## Os10g0505700 Nonspecific lipid-transfer protein 2, putative, expressed, Oryza sativa

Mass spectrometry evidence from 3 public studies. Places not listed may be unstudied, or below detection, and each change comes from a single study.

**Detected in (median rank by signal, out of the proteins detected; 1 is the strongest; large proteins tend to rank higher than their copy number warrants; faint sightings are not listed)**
* shoot (Oryza sativa with Rhizoctonia solani)  rank 370 of 4300 (1 study)
* shoot  rank 380 of 4300 (1 study)
* seedling  rank 710 of 4200 (1 study)
* seed  rank 3000 of 6000 (1 study)

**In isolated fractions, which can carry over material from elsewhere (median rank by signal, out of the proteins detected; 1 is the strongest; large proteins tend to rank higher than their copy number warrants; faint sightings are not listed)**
* shoot, extracellular vesicles  rank 190 of 3900 (1 study)
* shoot, extracellular vesicles (Oryza sativa with Rhizoctonia solani)  rank 230 of 3300 (1 study)

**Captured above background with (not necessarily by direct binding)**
* pull-downs from native extracts of 2-week-old rice seedlings | pull-down from GPX1-overexpressing line vs wild type | 3.2× (n=3)

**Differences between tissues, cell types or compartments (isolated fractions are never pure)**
* Oryza sativa | seed vs leaf | quantified only in seed (n=3)